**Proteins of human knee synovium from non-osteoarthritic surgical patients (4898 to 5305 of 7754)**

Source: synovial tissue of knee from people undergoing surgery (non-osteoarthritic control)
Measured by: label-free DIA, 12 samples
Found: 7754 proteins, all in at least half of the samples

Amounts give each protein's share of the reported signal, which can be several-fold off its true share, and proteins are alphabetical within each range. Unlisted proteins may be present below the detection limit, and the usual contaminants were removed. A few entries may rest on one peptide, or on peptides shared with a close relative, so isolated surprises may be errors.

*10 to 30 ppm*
Disintegrin and metalloproteinase domain-containing protein 17 (ADAM17) [P78536]
ATPase family gene 2 protein homolog A (AFG2A) [Q8NB90]
CD166 antigen (ALCAM) [Q13740]
Ankyrin repeat domain-containing protein 35 (ANKRD35) [Q8N283]
AP-5 complex subunit zeta-1 (AP5Z1) [O43299]
Cotranscriptional regulator ARB2A (ARB2A) [Q8WUF8]
ADP-ribosylation factor GTPase-activating protein 3 (ARFGAP3) [Q9NP61]
Rho GTPase-activating protein 22 (ARHGAP22) [Q7Z5H3]
E3 ubiquitin-protein ligase ARIH2 (ARIH2) [O95376]
Arylsulfatase A (ARSA) [P15289]
Atlastin-1 (ATL1) [Q8WXF7]
Ataxin-2-like protein (ATXN2L) [Q8WWM7]
BAR/IMD domain-containing adapter protein 2 (BAIAP2) [Q9UQB8]
Biogenesis of lysosome-related organelles complex 1 subunit 4 (BLOC1S4) [Q9NUP1]
Coiled-coil domain-containing protein 50 (CCDC50) [Q8IVM0]
Coiled-coil domain-containing protein 9 (CCDC9) [Q9Y3X0]
Scavenger receptor cysteine-rich type 1 protein M160 (CD163L1) [Q9NR16]
Cyclin-dependent kinase 19 (CDK19) [Q9BWU1]
Cyclin-dependent kinase 9 (CDK9) [P50750]
Centrosomal protein of 170 kDa (CEP170) [Q5SW79]
Protein CMSS1 (CMSS1) [Q9BQ75]
Conserved oligomeric Golgi complex subunit 8 (COG8) [Q96MW5]
Casein kinase I isoform delta (CSNK1D) [P48730]
ATP-dependent RNA helicase DHX30 (DHX30) [Q7L2E3]
Death-inducer obliterator 1 (DIDO1) [Q9BTC0]
DnaJ homolog subfamily C member 2 (DNAJC2) [Q99543]
Deoxyuridine 5'-triphosphate nucleotidohydrolase, mitochondrial (DUT) [P33316]
Protein FAM114A2 (FAM114A2) [Q9NRY5]
FYVE, RhoGEF and PH domain-containing protein 5 (FGD5) [Q6ZNL6]
Guanine nucleotide-binding protein subunit beta-5 (GNB5) [O14775]
Golgi phosphoprotein 3-like (GOLPH3L) [Q9H4A5]
Probable E3 ubiquitin-protein ligase HERC3 (HERC3) [Q15034]
Immunoglobulin lambda variable 4-69 (IGLV4-69) [A0A075B6H9]
Phosphatidylinositol 3,4,5-trisphosphate 5-phosphatase 1 (INPP5D) [Q92835]
Integrator complex subunit 15 (INTS15) [Q96N11]
KN motif and ankyrin repeat domain-containing protein 1 (KANK1) [Q14678]
BTB/POZ domain-containing adapter for CUL3-mediated RhoA degradation protein 3 (KCTD10) [Q9H3F6]
Importin subunit alpha-5 (KPNA1) [P52294]
KRR1 small subunit processome component homolog (KRR1) [Q13601]
Laminin subunit alpha-3 (LAMA3) [Q16787]
Lymphocyte cytosolic protein 2 (LCP2) [Q13094]
Protein-lysine 6-oxidase (LOX) [P28300]
Luc7-like protein 3 (LUC7L3) [O95232]
Microtubule-associated protein RP/EB family member 3 (MAPRE3) [Q9UPY8]
N(6)-adenosine-methyltransferase catalytic subunit METTL3 (METTL3) [Q86U44]
Molybdate-anion transporter (MFSD5) [Q6N075]
Misshapen-like kinase 1 (MINK1) [Q8N4C8]
Corrinoid adenosyltransferase MMAB (MMAB) [Q96EY8]
Large ribosomal subunit protein bL28m (MRPL28) [Q13084]
Large ribosomal subunit protein mL48 (MRPL48) [Q96GC5]
Myb/SANT-like DNA-binding domain-containing protein 2 (MSANTD2) [Q6P1R3]
Phosphatidylinositol-3,5-bisphosphate 3-phosphatase MTMR6 (MTMR6) [Q9Y217]
Myosin-13 (MYH13) [Q9UKX3]
Baculoviral IAP repeat-containing protein 1 (NAIP) [Q13075]
Nucleosome assembly protein 1-like 5 (NAP1L5) [Q96NT1]
Nucleoporin NDC1 (NDC1) [Q9BTX1]
Protein NDRG3 (NDRG3) [Q9UGV2]
NF-kappa-B inhibitor-interacting Ras-like protein 2 (NKIRAS2) [Q9NYR9]
NLR family member X1 (NLRX1) [Q86UT6]
Nucleolar protein 10 (NOL10) [Q9BSC4]
Nuclear receptor-interacting protein 2 (NRIP2) [Q9BQI9]
Kinetochore-associated protein NSL1 homolog (NSL1) [Q96IY1]
Netrin-4 (NTN4) [Q9HB63]
Nuclear pore complex protein Nup50 (NUP50) [Q9UKX7]
Metalloendopeptidase OMA1, mitochondrial (OMA1) [Q96E52]
Deubiquitinase OTUD6B (OTUD6B) [Q8N6M0]
Esterase OVCA2 (OVCA2) [Q8WZ82]
Poly(A)-specific ribonuclease PARN (PARN) [O95453]
Protein mono-ADP-ribosyltransferase PARP14 (PARP14) [Q460N5]
cGMP-specific 3',5'-cyclic phosphodiesterase (PDE5A) [O76074]
Prefoldin subunit 6 (PFDN6) [O15212]
PHD finger protein 10 (PHF10) [Q8WUB8]
Phosphatidylinositol 4,5-bisphosphate 3-kinase catalytic subunit alpha isoform (PIK3CA) [P42336]
Plakophilin-4 (PKP4) [Q99569]
Protein POLR1D, isoform 2 (POLR1D) [P0DPB5]
Pre-mRNA-splicing factor 38A (PRPF38A) [Q8NAV1]
U4/U6 small nuclear ribonucleoprotein Prp4 (PRPF4) [O43172]
Proline-serine-threonine phosphatase-interacting protein 2 (PSTPIP2) [Q9H939]
Receptor-type tyrosine-protein phosphatase F (PTPRF) [P10586]
Rab GTPase-binding effector protein 2 (RABEP2) [Q9H5N1]
Ankycorbin (RAI14) [Q9P0K7]
Receptor expression-enhancing protein 3 (REEP3) [Q6NUK4]
RAD50-interacting protein 1 (RINT1) [Q6NUQ1]
Runt-related transcription factor 1 (RUNX1) [Q01196]
Signal peptide, CUB and EGF-like domain-containing protein 2 (SCUBE2) [Q9NQ36]
SH3 and PX domain-containing protein 2A (SH3PXD2A) [Q5TCZ1]
Paired amphipathic helix protein Sin3a (SIN3A) [Q96ST3]
NAD-dependent protein deacetylase sirtuin-3, mitochondrial (SIRT3) [Q9NTG7]
Src kinase-associated phosphoprotein 2 (SKAP2) [O75563]
Solute carrier family 2, facilitated glucose transporter member 4 (SLC2A4) [P14672]
Y+L amino acid transporter 2 (SLC7A6) [Q92536]
Sodium/hydrogen exchanger 1 (SLC9A1) [P19634]
Small acidic protein (SMAP) [O00193]
Protein SON (SON) [P18583]
Striatin-3 (STRN3) [Q13033]
ATP-dependent RNA helicase SUPV3L1, mitochondrial (SUPV3L1) [Q8IYB8]
Transforming acidic coiled-coil-containing protein 2 (TACC2) [O95359]
TBC1 domain family member 4 (TBC1D4) [O60343]
T-complex protein 11-like protein 1 (TCP11L1) [Q9NUJ3]
THO complex subunit 5 (THOC5) [Q13769]
Complex I assembly factor TIMMDC1, mitochondrial (TIMMDC1) [Q9NPL8]
Transmembrane protein 106B (TMEM106B) [Q9NUM4]
Transmembrane protein 11, mitochondrial (TMEM11) [P17152]
Torsin-1B (TOR1B) [O14657]
E3 ubiquitin-protein ligase TRIM32 (TRIM32) [Q13049]
tRNA-splicing endonuclease subunit Sen34 (TSEN34) [Q9BSV6]
Tetratricopeptide repeat protein 39B (TTC39B) [Q5VTQ0]
Tubby-related protein 3 (TULP3) [O75386]
Ubiquitin-associated domain-containing protein 1 (UBAC1) [Q9BSL1]
E3 ubiquitin-protein ligase UBR1 (UBR1) [Q8IWV7]
Ubiquitin carboxyl-terminal hydrolase 19 (USP19) [O94966]
Xylosyltransferase 1 (XYLT1) [Q86Y38]
Zinc finger protein 185 (ZNF185) [O15231]

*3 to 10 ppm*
Protein AAR2 homolog (AAR2) [Q9Y312]
ATP-binding cassette sub-family B member 6 (ABCB6) [Q9NP58]
Alpha/beta hydrolase domain-containing protein 17A (ABHD17A) [Q96GS6]
A disintegrin and metalloproteinase with thrombospondin motifs 2 (ADAMTS2) [O95450]
ADAMTS-like protein 3 (ADAMTSL3) [P82987]
Adhesion G-protein coupled receptor G2 (ADGRG2) [Q8IZP9]
1-acyl-sn-glycerol-3-phosphate acyltransferase delta (AGPAT4) [Q9NRZ5]
Adenosylhomocysteinase 3 (AHCYL2) [Q96HN2]
Ankyrin repeat domain-containing protein 13A (ANKRD13A) [Q8IZ07]
Serine/threonine-protein phosphatase 6 regulatory ankyrin repeat subunit B (ANKRD44) [Q8N8A2]
DNA dC->dU-editing enzyme APOBEC-3G (APOBEC3G) [Q9HC16]
ADP-ribosylation factor GTPase-activating protein 1 (ARFGAP1) [Q8N6T3]
Rho GTPase-activating protein 28 (ARHGAP28) [Q9P2N2]
Rho guanine nucleotide exchange factor 10 (ARHGEF10) [O15013]
Rho guanine nucleotide exchange factor 10-like protein (ARHGEF10L) [Q9HCE6]
ADP-ribosylation factor-like protein 15 (ARL15) [Q9NXU5]
Armadillo repeat-containing X-linked protein 3 (ARMCX3) [Q9UH62]
Activating signal cointegrator 1 complex subunit 3 (ASCC3) [Q8N3C0]
Tether containing UBX domain for GLUT4 (ASPSCR1) [Q9BZE9]
Beclin 1-associated autophagy-related key regulator (ATG14) [Q6ZNE5]
ATP synthase F(1) complex subunit delta, mitochondrial (ATP5F1D) [P30049]
Lipid droplet-regulating VLDL assembly factor AUP1 (AUP1) [Q9Y679]
Tyrosine-protein kinase receptor UFO (AXL) [P30530]
Beclin-1 (BECN1) [Q14457]
Bridging integrator 2 (BIN2) [Q9UBW5]
Bone morphogenetic protein 1 (BMP1) [P13497]
Bromodomain and WD repeat-containing protein 1 (BRWD1) [Q9NSI6]
Bystin (BYSL) [Q13895]
Protein Njmu-R1 (C17orf75) [Q9HAS0]
Calcium-binding and coiled-coil domain-containing protein 1 (CALCOCO1) [Q9P1Z2]
Guided entry of tail-anchored proteins factor CAMLG (CAMLG) [P49069]
Probable cysteine--tRNA ligase, mitochondrial (CARS2) [Q9HA77]
Cytosolic arginine sensor for mTORC1 subunit 2 (CASTOR2) [A6NHX0]
Pre-mRNA-processing factor 17 (CDC40) [O60508]
Serine/threonine-protein kinase MRCK alpha (CDC42BPA) [Q5VT25]
Cyclin-dependent kinase 2-associated protein 1 (CDK2AP1) [O14519]
CDKN2A-interacting protein (CDKN2AIP) [Q9NXV6]
Cell surface hyaluronidase CEMIP2 (CEMIP2) [Q9UHN6]
Centrosomal protein of 68 kDa (CEP68) [Q76N32]
Cysteine-rich hydrophobic domain-containing protein 2 (CHIC2) [Q9UKJ5]
Cysteine and histidine-rich domain-containing protein 1 (CHORDC1) [Q9UHD1]
Carbohydrate sulfotransferase 14 (CHST14) [Q8NCH0]
H(+)/Cl(-) exchange transporter 7 (CLCN7) [P51798]
Calsyntenin-1 (CLSTN1) [O94985]
CCR4-NOT transcription complex subunit 3 (CNOT3) [O75175]
Conserved oligomeric Golgi complex subunit 2 (COG2) [Q14746]
Conserved oligomeric Golgi complex subunit 6 (COG6) [Q9Y2V7]
Cytochrome c oxidase assembly protein COX14 (COX14) [Q96I36]
Cytochrome c oxidase subunit 7A2-like, mitochondrial (COX7A2L) [O14548]
Cleavage stimulation factor subunit 3 (CSTF3) [Q12996]
Transcriptional repressor CTCF (CTCF) [P49711]
Transmembrane reductase CYB561D2 (CYB561D2) [O14569]
Ubiquitin carboxyl-terminal hydrolase CYLD (CYLD) [Q9NQC7]
Cytochrome P450 2S1 (CYP2S1) [Q96SQ9]
Lanosterol 14-alpha demethylase (CYP51A1) [Q16850]
Disheveled-associated activator of morphogenesis 1 (DAAM1) [Q9Y4D1]
Diacylglycerol lipase-beta (DAGLB) [Q8NCG7]
DCN1-like protein 3 (DCUN1D3) [Q8IWE4]
ATP-dependent DNA helicase DDX31 (DDX31) [Q9H8H2]
Probable ATP-dependent RNA helicase DDX49 (DDX49) [Q9Y6V7]
Peroxisomal 2,4-dienoyl-CoA reductase [(3E)-enoyl-CoA-producing] (DECR2) [Q9NUI1]
Differentially expressed in FDCP 6 homolog (DEF6) [Q9H4E7]
DENN domain-containing protein 5A (DENND5A) [Q6IQ26]
Dimethyladenosine transferase (DIMT1) [Q9UNQ2]
Disco-interacting protein 2 homolog A (DIP2A) [Q14689]
DNA methyltransferase 1-associated protein 1 (DMAP1) [Q9NPF5]
DnaJ homolog subfamily A member 3, mitochondrial (DNAJA3) [Q96EY1]
Mitochondrial import inner membrane translocase subunit TIM14 (DNAJC19) [Q96DA6]
Dedicator of cytokinesis protein 8 (DOCK8) [Q8NF50]
Dedicator of cytokinesis protein 9 (DOCK9) [Q9BZ29]
Docking protein 1 (DOK1) [Q99704]
Protein DPCD (DPCD) [Q9BVM2]
Kinetochore-associated protein DSN1 homolog (DSN1) [Q9H410]
E3 ubiquitin-protein ligase DTX3L (DTX3L) [Q8TDB6]
Dual specificity tyrosine-phosphorylation-regulated kinase 1A (DYRK1A) [Q13627]
EH domain-binding protein 1 (EHBP1) [Q8NDI1]
eIF-2-alpha kinase GCN2 (EIF2AK4) [Q9P2K8]
Eukaryotic translation initiation factor 2D (EIF2D) [P41214]
Eukaryotic translation initiation factor 4 gamma 3 (EIF4G3) [O43432]
Zinc phosphodiesterase ELAC protein 1 (ELAC1) [Q9H777]
Engulfment and cell motility protein 2 (ELMO2) [Q96JJ3]
Elongator complex protein 3 (ELP3) [Q9H9T3]
ER membrane protein complex subunit 10 (EMC10) [Q5UCC4]
Ribosomal RNA small subunit methyltransferase NEP1 (EMG1) [Q92979]
Ectonucleoside triphosphate diphosphohydrolase 3 (ENTPD3) [O75355]
Endosome-associated-trafficking regulator 1 (ENTR1) [Q96C92]
Ephrin type-A receptor 3 (EPHA3) [P29320]
DNA repair endonuclease XPF (ERCC4) [Q92889]
Ena/VASP-like protein (EVL) [Q9UI08]
Exosome complex component RRP41 (EXOSC4) [Q9NPD3]
Protein FAM234A (FAM234A) [Q9H0X4]
Protocadherin Fat 4 (FAT4) [Q6V0I7]
F-box only protein 22 (FBXO22) [Q8NEZ5]
F-box/WD repeat-containing protein 5 (FBXW5) [Q969U6]
F-BAR and double SH3 domains protein 2 (FCHSD2) [O94868]
Vascular endothelial growth factor receptor 1 (FLT1) [P17948]
Dimethylaniline monooxygenase [N-oxide-forming] 4 (FMO4) [P31512]
Formin-binding protein 4 (FNBP4) [Q8N3X1]
Focadhesin (FOCAD) [Q5VW36]
FERM domain-containing protein 8 (FRMD8) [Q9BZ67]
Alpha-(1,6)-fucosyltransferase (FUT8) [Q9BYC5]
FYN-binding protein 1 (FYB1) [O15117]
Polypeptide N-acetylgalactosaminyltransferase 10 (GALNT10) [Q86SR1]
N-acetylgalactosaminyltransferase 7 (GALNT7) [Q86SF2]
Ribosome-releasing factor 2, mitochondrial (GFM2) [Q969S9]
Golgin subfamily A member 7 (GOLGA7) [Q7Z5G4]
Protein GOLM2 (GOLM2) [Q6P4E1]
Glutamate-rich WD repeat-containing protein 1 (GRWD1) [Q9BQ67]
Glycogen synthase kinase-3 beta (GSK3B) [P49841]
Glucoside xylosyltransferase 1 (GXYLT1) [Q4G148]
HLA class I histocompatibility antigen, alpha chain F (HLA-F) [P30511]
BLOC-2 complex member HPS5 (HPS5) [Q9UPZ3]
Isopentenyl-diphosphate Delta-isomerase 1 (IDI1) [Q13907]
Intraflagellar transport protein 122 homolog (IFT122) [Q9HBG6]
Intraflagellar transport protein 56 (IFT56) [A0AVF1]
Probable non-functional immunoglobulinn kappa variable 1-37 (IGKV1-37/IGKV1D-37) [A0A075B6S9]
Interleukin-6 receptor subunit beta (IL6ST) [P40189]
Inosine-5'-monophosphate dehydrogenase 1 (IMPDH1) [P20839]
Integrator complex subunit 10 (INTS10) [Q9NVR2]
Integrator complex subunit 4 (INTS4) [Q96HW7]
Integrin alpha-4 (ITGA4) [P13612]
Integrin alpha-X (ITGAX) [P20702]
Integrin beta-8 (ITGB8) [P26012]
Inositol 1,4,5-trisphosphate-gated calcium channel ITPR2 (ITPR2) [Q14571]
Intersectin-2 (ITSN2) [Q9NZM3]
Jun dimerization protein 2 (JDP2) [Q8WYK2]
2-oxoglutarate and iron-dependent oxygenase JMJD4 (JMJD4) [Q9H9V9]
Jupiter microtubule associated homolog 2 (JPT2) [Q9H910]
Katanin p60 ATPase-containing subunit A1 (KATNA1) [O75449]
Lysine-specific demethylase 3B (KDM3B) [Q7LBC6]
Uncharacterized protein KIAA0040 (KIAA0040) [Q15053]
Kinesin-like protein KIF1B (KIF1B) [O60333]
Krueppel-like factor 4 (KLF4) [O43474]
Kelch-like protein 42 (KLHL42) [Q9P2K6]
Probable D-lactate dehydrogenase, mitochondrial (LDHD) [Q86WU2]
Galectin-12 (LGALS12) [Q96DT0]
Lipase maturation factor 1 (LMF1) [Q96S06]
Leucine-rich repeat-containing protein 41 (LRRC41) [Q15345]
Volume-regulated anion channel subunit LRRC8A (LRRC8A) [Q8IWT6]
Aminopeptidase Q (LVRN) [Q6Q4G3]
Mitotic spindle assembly checkpoint protein MAD1 (MAD1L1) [Q9Y6D9]
Alpha-mannosidase 2x (MAN2A2) [P49641]
Dual specificity mitogen-activated protein kinase kinase 7 (MAP2K7) [O14733]
Mitogen-activated protein kinase 8 (MAPK8) [P45983]
Methionine aminopeptidase 1 (METAP1) [P53582]
Microfibrillar-associated protein 1 (MFAP1) [P55081]
Mitochondrial fission factor (MFF) [Q9GZY8]
Melanoma inhibitory activity protein 2 (MIA2) [Q96PC5]
E3 ubiquitin-protein ligase MIB1 (MIB1) [Q86YT6]
E3 ubiquitin-protein ligase Midline-1 (MID1) [O15344]
GATOR2 complex protein MIOS (MIOS) [Q9NXC5]
Large ribosomal subunit protein uL10m (MRPL10) [Q7Z7H8]
Small ribosomal subunit protein uS2m (MRPS2) [Q9Y399]
Metastasis-associated protein MTA1 (MTA1) [Q13330]
Mitochondrial fission process protein 1 (MTFP1) [Q9UDX5]
Bifunctional methylenetetrahydrofolate dehydrogenase/cyclohydrolase, mitochondrial (MTHFD2) [P13995]
Myotubularin-related protein 10 (MTMR10) [Q9NXD2]
Serine/threonine-protein kinase mTOR (MTOR) [P42345]
Poly(A) RNA polymerase, mitochondrial (MTPAP) [Q9NVV4]
N-acetylated-alpha-linked acidic dipeptidase 2 (NAALAD2) [Q9Y3Q0]
Arylamine N-acetyltransferase 1 (NAT1) [P18440]
NADH dehydrogenase [ubiquinone] 1 alpha subcomplex subunit 7 (NDUFA7) [O95182]
Nuclear factor NF-kappa-B p100 subunit (NFKB2) [Q00653]
Nucleolar protein 3 (NOL3) [O60936]
Polynucleotide 5'-hydroxyl-kinase NOL9 (NOL9) [Q5SY16]
N-acetylneuraminate lyase (NPL) [Q9BXD5]
Atrial natriuretic peptide receptor 2 (NPR2) [P20594]
Glucocorticoid receptor (NR3C1) [P04150]
Neuropilin-2 (NRP2) [O60462]
Cancer-related nucleoside-triphosphatase (NTPCR) [Q9BSD7]
Nuclear ubiquitous casein and cyclin-dependent kinase substrate 1 (NUCKS1) [Q9H1E3]
Outer dense fiber protein 2 (ODF2) [Q5BJF6]
UDP-N-acetylglucosamine--peptide N-acetylglucosaminyltransferase 110 kDa subunit (OGT) [O15294]
Proteasomal ATPase-associated factor 1 (PAAF1) [Q9BRP4]
Serine/threonine-protein kinase PAK 1 (PAK1) [Q13153]
Paladin (PALD1) [Q9ULE6]
Protein PAT1 homolog 1 (PATL1) [Q86TB9]
Protocadherin-18 (PCDH18) [Q9HCL0]
Protocadherin gamma-C3 (PCDHGC3) [Q9UN70]
cGMP-inhibited 3',5'-cyclic phosphodiesterase 3B (PDE3B) [Q13370]
Peroxisomal membrane protein 11B (PEX11B) [O96011]
Peroxisomal membrane protein PEX16 (PEX16) [Q9Y5Y5]
Prefoldin subunit 4 (PFDN4) [Q9NQP4]
Phosphorylase b kinase regulatory subunit beta (PHKB) [Q93100]
Phosphoinositide 3-kinase regulatory subunit 4 (PIK3R4) [Q99570]
1-phosphatidylinositol 3-phosphate 5-kinase (PIKFYVE) [Q9Y2I7]
Membrane-associated phosphatidylinositol transfer protein 1 (PITPNM1) [O00562]
Serine/threonine-protein kinase N2 (PKN2) [Q16513]
Pleckstrin homology domain-containing family A member 6 (PLEKHA6) [Q9Y2H5]
Pinin (PNN) [Q9H307]
DNA-directed RNA polymerase II subunit RPB1 (POLR2A) [P24928]
DNA-directed RNA polymerase II subunit RPB7 (POLR2G) [P62487]
Protein O-linked-mannose beta-1,2-N-acetylglucosaminyltransferase 1 (POMGNT1) [Q8WZA1]
Phostensin (PPP1R18) [Q6NYC8]
Protein phosphatase 1 regulatory subunit 3G (PPP1R3G) [B7ZBB8]
Polyglutamine-binding protein 1 (PQBP1) [O60828]
cAMP-dependent protein kinase type I-beta regulatory subunit (PRKAR1B) [P31321]
Protein prune homolog 2 (PRUNE2) [Q8WUY3]
Proteasome assembly chaperone 2 (PSMG2) [Q969U7]
Phosphatidylglycerophosphatase and protein-tyrosine phosphatase 1 (PTPMT1) [Q8WUK0]
PX domain-containing protein 1 (PXDC1) [Q5TGL8]
Partner of Y14 and mago (PYM1) [Q9BRP8]
Pyridine nucleotide-disulfide oxidoreductase domain-containing protein 2 (PYROXD2) [Q8N2H3]
Sulfhydryl oxidase 2 (QSOX2) [Q6ZRP7]
Ras-related protein Rab-43 (RAB43) [Q86YS6]
Rab9 effector protein with kelch motifs (RABEPK) [Q7Z6M1]
Geranylgeranyl transferase type-2 subunit beta (RABGGTB) [P53611]
RalA-binding protein 1 (RALBP1) [Q15311]
Ras-related protein Rap-2a (RAP2A) [P10114]
Rap guanine nucleotide exchange factor 1 (RAPGEF1) [Q13905]
Ras GTPase-activating protein 3 (RASA3) [Q14644]
RAS guanyl-releasing protein 4 (RASGRP4) [Q8TDF6]
RNA-binding protein 10 (RBM10) [P98175]
REST corepressor 3 (RCOR3) [Q9P2K3]
RELT-like protein 1 (RELL1) [Q8IUW5]
Receptor-interacting serine/threonine-protein kinase 2 (RIPK2) [O43353]
GTP-binding protein Rit1 (RIT1) [Q92963]
E3 ubiquitin-protein ligase RNF31 (RNF31) [Q96EP0]
Ribosomal protein S6 kinase alpha-1 (RPS6KA1) [Q15418]
Ribosomal protein S6 kinase alpha-5 (RPS6KA5) [O75582]
Ribosomal protein S6 kinase beta-1 (RPS6KB1) [P23443]
Ribosomal protein S6 kinase delta-1 (RPS6KC1) [Q96S38]
GTP-binding protein RAD (RRAD) [P55042]
RNA polymerase-associated protein RTF1 homolog (RTF1) [Q92541]
Protein RUFY3 (RUFY3) [Q7L099]
Protein S100-A3 (S100A3) [P33764]
Scaffold attachment factor B2 (SAFB2) [Q14151]
Protein Smaug homolog 1 (SAMD4A) [Q9UPU9]
Sterile alpha motif domain-containing protein 9-like (SAMD9L) [Q8IVG5]
Thialysine N-epsilon-acetyltransferase (SAT2) [Q96F10]
Myotubularin-related protein 5 (SBF1) [O95248]
SCY1-like protein 2 (SCYL2) [Q6P3W7]
Stromal cell-derived factor 2 (SDF2) [Q99470]
Protein transport protein Sec23B (SEC23B) [Q15437]
Protein adenylyltransferase SelO, mitochondrial (SELENOO) [Q9BVL4]
SEC14 domain and spectrin repeat-containing protein 1 (SESTD1) [Q86VW0]
Splicing factor 3B subunit 5 (SF3B5) [Q9BWJ5]
Serine/threonine-protein kinase SIK3 (SIK3) [Q9Y2K2]
Solute carrier family 23 member 2 (SLC23A2) [Q9UGH3]
Mitochondrial adenyl nucleotide antiporter SLC25A25 (SLC25A25) [Q6KCM7]
Sodium bicarbonate cotransporter 3 (SLC4A7) [Q9Y6M7]
Structural maintenance of chromosomes protein 5 (SMC5) [Q8IY18]
SNARE-associated protein Snapin (SNAPIN) [O95295]
Serine palmitoyltransferase 2 (SPTLC2) [O15270]
Serine/arginine-rich splicing factor 11 (SRSF11) [Q05519]
RNA polymerase II subunit A C-terminal domain phosphatase SSU72 (SSU72) [Q9NP77]
START domain-containing protein 10 (STARD10) [Q9Y365]
Serine/threonine-protein kinase 10 (STK10) [O94804]
Syntaxin-2 (STX2) [P32856]
Symplekin (SYMPK) [Q92797]
Transcription initiation factor TFIID subunit 7 (TAF7) [Q15545]
Threonine--tRNA ligase 2, cytoplasmic (TARS3) [A2RTX5]
TBC1 domain family member 10A (TBC1D10A) [Q9BXI6]
TBC1 domain family member 2A (TBC1D2) [Q9BYX2]
TBC1 domain family member 20 (TBC1D20) [Q96BZ9]
TATA box-binding protein-like 1 (TBPL1) [P62380]
FAST kinase domain-containing protein 4 (TBRG4) [Q969Z0]
T-complex protein 11-like protein 2 (TCP11L2) [Q8N4U5]
Testis-expressed protein 10 (TEX10) [Q9NXF1]
Transforming growth factor beta-1 proprotein (TGFB1) [P01137]
Transforming growth factor beta receptor type 3 (TGFBR3) [Q03167]
T-cell immunoglobulin and mucin domain-containing protein 4 (TIMD4) [Q96H15]
Mitochondrial import inner membrane translocase subunit Tim17-B (TIMM17B) [O60830]
Transmembrane protein 87B (TMEM87B) [Q96K49]
TNFAIP3-interacting protein 2 (TNIP2) [Q8NFZ5]
Torsin-4A (TOR4A) [Q9NXH8]
Tumor protein p63-regulated gene 1-like protein (TPRG1L) [Q5T0D9]
Trafficking protein particle complex subunit 11 (TRAPPC11) [Q7Z392]
Trafficking protein particle complex subunit 8 (TRAPPC8) [Q9Y2L5]
Triple functional domain protein (TRIO) [O75962]
E3 ubiquitin-protein ligase TRIP12 (TRIP12) [Q14669]
U5 small nuclear ribonucleoprotein TSSC4 (TSSC4) [Q9Y5U2]
Protein tweety homolog 3 (TTYH3) [Q9C0H2]
Gamma-tubulin complex component 3 (TUBGCP3) [Q96CW5]
Ubiquitin-associated and SH3 domain-containing protein B (UBASH3B) [Q8TF42]
Ubiquitin-conjugating enzyme E2 J1 (UBE2J1) [Q9Y385]
Ubiquitin domain-containing protein UBFD1 (UBFD1) [O14562]
Putative E3 ubiquitin-protein ligase UBR7 (UBR7) [Q8N806]
UDP-glucose:glycoprotein glucosyltransferase 2 (UGGT2) [Q9NYU1]
Protein unc-13 homolog B (UNC13B) [O14795]
Ubiquitin carboxyl-terminal hydrolase 25 (USP25) [Q9UHP3]
Ubiquitin carboxyl-terminal hydrolase 48 (USP48) [Q86UV5]
U3 small nucleolar RNA-associated protein 18 homolog (UTP18) [Q9Y5J1]
Protein UXT (UXT) [Q9UBK9]
Pantetheinase (VNN1) [O95497]
Intermembrane lipid transfer protein VPS13A (VPS13A) [Q96RL7]
Serine/threonine-protein kinase VRK1 (VRK1) [Q99986]
WW domain-binding protein 11 (WBP11) [Q9Y2W2]
WD repeat and FYVE domain-containing protein 3 (WDFY3) [Q8IZQ1]
Serine/threonine-protein kinase WNK1 (WNK1) [Q9H4A3]
Exportin-5 (XPO5) [Q9HAV4]
Protein YIPF6 (YIPF6) [Q96EC8]
Zinc finger protein-like 1 (ZFPL1) [O95159]
Zinc finger protein ZPR1 (ZPR1) [O75312]
Zinc finger Ran-binding domain-containing protein 2 (ZRANB2) [O95218]